Poly(A) polymerase gamma (PAPOLG), Chlorocebus sabaeus

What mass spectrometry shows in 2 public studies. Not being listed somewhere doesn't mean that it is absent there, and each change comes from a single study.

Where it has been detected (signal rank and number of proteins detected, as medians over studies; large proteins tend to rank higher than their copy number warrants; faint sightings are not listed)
Vero E6 cells; rank 3300 of 6100 (1 study)
COS-7 cells; rank 3900 of 7900 (1 study)
Vero E6 cells (Chlorocebus sabaeus with Severe acute respiratory syndrome coronavirus 2); rank 3700 of 6100 (1 study)